== IKBKG, Inhibitor of nuclear factor kappa B kinase regulatory subunit gamma in Chlorocebus sabaeus [A0A0D9R324] ==

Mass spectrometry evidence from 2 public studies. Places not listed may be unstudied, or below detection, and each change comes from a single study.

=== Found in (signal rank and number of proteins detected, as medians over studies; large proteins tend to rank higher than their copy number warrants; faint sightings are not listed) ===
* Vero E6 cells (Chlorocebus sabaeus with Severe acute respiratory syndrome coronavirus 2)	#3600 of 6100 (1 study)
* Vero E6 cells	#3700 of 6100 (1 study)
* COS-7 cells	#5200 of 7900 (1 study)